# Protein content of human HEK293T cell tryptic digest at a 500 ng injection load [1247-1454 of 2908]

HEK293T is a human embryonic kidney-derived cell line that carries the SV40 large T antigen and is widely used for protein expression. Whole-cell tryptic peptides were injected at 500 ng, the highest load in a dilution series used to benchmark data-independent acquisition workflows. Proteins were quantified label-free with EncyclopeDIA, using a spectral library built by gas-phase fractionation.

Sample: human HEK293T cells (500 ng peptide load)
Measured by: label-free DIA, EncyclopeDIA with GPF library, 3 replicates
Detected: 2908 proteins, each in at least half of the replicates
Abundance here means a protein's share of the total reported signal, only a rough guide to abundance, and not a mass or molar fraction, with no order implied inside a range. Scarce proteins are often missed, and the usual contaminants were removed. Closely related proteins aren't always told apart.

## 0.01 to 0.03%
symbol,accession
AARSD1,Q9BTE6
ACAD9,Q9H845
ACSF3,Q4G176
ANKHD1,Q8IWZ3
AP1G1,O43747
ARID1A,O14497
ARIH2,O95376
ARMT1,Q9H993
ASPSCR1,Q9BZE9
ATG7,O95352
ATL2,Q8NHH9
BACC1,Q8IXM2
BAIAP2L1,Q9UHR4
BAX,Q07812
BCCIP,Q9P287
BOD1L1,Q8NFC6
BTAF1,O14981
BUB1B,O60566
BZW2,Q9Y6E2
CALU,O43852
CAND2,O75155
CCDC86,Q9H6F5
CCNK,O75909
CDC73,Q6P1J9
CHAMP1,Q96JM3
CHCHD5,Q9BSY4
CKMT1A,P12532
CMSS1,Q9BQ75
COA6,Q5JTJ3
CTBP2,P56545
CTH,P32929
CTNNA1,P35221
CTNNB1,P35222
CYC1,P08574
DAXX,Q9UER7
DDI2,Q5TDH0
DDX49,Q9Y6V7
DHX36,Q9H2U1
DNM1L,O00429
DNPEP,Q9ULA0
DRG2,P55039
EEA1,Q15075
EGLN1,Q9GZT9
EPN1,Q9Y6I3
EPPK1,P58107
EXOC7,Q9UPT5
EXOSC1,Q9Y3B2
FSAF1,Q8NDD1
FXR1,P51114
GAA,P10253
GCFC2,P16383
GET4,Q7L5D6
GLMN,Q92990
GLUL,P15104
GOLGA2,Q08379
GOLM1,Q8NBJ4
GPD2,P43304
GPX1,P07203
GTF3C3,Q9Y5Q9
HBS1L,Q9Y450
HDHD5,Q9BXW7
HEATR3,Q7Z4Q2
HERC4,Q5GLZ8
HERC5,Q9UII4
HK2,P52789
HNRNPH3,P31942
HSDL2,Q6YN16
HSPA2,P54652
IGBP1,P78318
IKBKG,Q9Y6K9
ILVBL,A1L0T0
INA,Q16352
INF2,Q27J81
INTS1,Q8N201
KDM1A,O60341
KDM5C,P41229
KPNA4,O00629
LANCL1,O43813
LMAN2L,Q9H0V9
LSM2,Q9Y333
MACROD1,Q9BQ69
MAP1S,Q66K74
MDN1,Q9NU22
METTL16,Q86W50
MPP1,Q00013
MSN,P26038
MVD,P53602
NCAPD3,P42695
NDUFS2,O75306
NDUFV1,P49821
NELFCD,Q8IXH7
NUDCD1,Q96RS6
ORC4,O43929
PALD1,Q9ULE6
PAPSS2,O95340
PDCD2,Q16342
PELP1,Q8IZL8
PLCG1,P19174
PNPO,Q9NVS9
POLDIP2,Q9Y2S7
POLR2G,P62487
PPID,Q08752
PPM1G,O15355
PPP4R2,Q9NY27
PRDX2,P32119
PRMT3,O60678
PRPF3,O43395
PRPF38B,Q5VTL8
PSMB1,P20618
PSMC4,P43686
PSMD7,P51665
PSMF1,Q92530
PTRH2,Q9Y3E5
PYCR1,P32322
QTRT1,Q9BXR0
RABGGTB,P53611
RANBP9,Q96S59
RBM28,Q9NW13
RBM33,Q96EV2
REXO4,Q9GZR2
RPUSD2,Q8IZ73
RRP1,P56182
SCFD1,Q8WVM8
SCYL2,Q6P3W7
SEC23A,Q15436
SEPTIN11,Q9NVA2
SHMT2,P34897
SHTN1,A0MZ66
SMG9,Q9H0W8
SNCA,P37840
SNW1,Q13573
SPAG9,O60271
SPCS1,Q9Y6A9
STT3B,Q8TCJ2
STXBP2,Q15833
TACC3,Q9Y6A5
TAGLN2,P37802
TBK1,Q9UHD2
TBL1XR1,Q9BZK7
TECR,Q9NZ01
THYN1,Q9P016
TMED10,P49755
TMOD3,Q9NYL9
TOX4,O94842
TRIP13,Q15645
UBL4A,P11441
UBR5,O95071
UTP4,Q969X6
VPS26A,O75436
WAPL,Q7Z5K2
WDHD1,O75717
WDR36,Q8NI36
WDR5,P61964
WIZ,O95785
XRN1,Q8IZH2
ZFR,Q96KR1
ZNF638,Q14966
ZNRD2,O60232

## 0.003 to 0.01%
gene,accession
ADD3,Q9UEY8
AIDA,Q96BJ3
AP2A2,O94973
AP3D1,O14617
ARHGEF1,Q92888
ATP2B1,P20020
BAG3,O95817
BCS1L,Q9Y276
CALD1,Q05682
CEBPZ,Q03701
COPS8,Q99627
COQ8A,Q8NI60
CRKL,P46109
EHD4,Q9H223
EHMT1,Q9H9B1
ELAC2,Q9BQ52
EXOC2,Q96KP1
FAM169A,Q9Y6X4
FAM3C,Q92520
GCLC,P48506
HMMR,O75330
HNRNPLL,Q8WVV9
IPO11,Q9UI26
KIF4A,O95239
KNOP1,Q1ED39
KRT18,P05783
MAPRE2,Q15555
MRRF,Q96E11
NAA30,Q147X3
NHSL3,Q9P206
NUP188,Q5SRE5
OCIAD1,Q9NX40
PLOD2,O00469
PSAT1,Q9Y617
PSPH,P78330
RAB1A,P62820
RAB5C,P51148
RADX,Q6NSI4
RAMAC,Q9BTL3
RHOT1,Q8IXI2
SEC24B,O95487
SLC27A4,Q6P1M0
SLC6A15,Q9H2J7
STRN,O43815
TELO2,Q9Y4R8
TERF2,Q15554
THOC1,Q96FV9
THOC6,Q86W42
WDR26,Q9H7D7
ZC3H14,Q6PJT7